Sulfur carrier protein FdhD (fdhD) in Pseudomonas putida

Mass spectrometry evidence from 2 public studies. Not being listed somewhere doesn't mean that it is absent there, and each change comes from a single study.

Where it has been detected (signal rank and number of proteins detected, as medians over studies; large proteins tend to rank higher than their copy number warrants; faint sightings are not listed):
  cultured cells | rank 2400 of 3700 (1 study)

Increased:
  Pseudomonas putida KT2440 cells in early exponential growth | 30 mM NaF vs no NaF in PP_3125 deletion | 2.5× (n=3)
  Pseudomonas putida KT2440 cells in early exponential growth | 0.2 mM NaF vs no NaF in crcB deletion | 1.7× (n=3)

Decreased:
  Pseudomonas putida KT2440 cells | 50 uM PQQ vs DMSO, start-phase culture | 1.8× (n=4)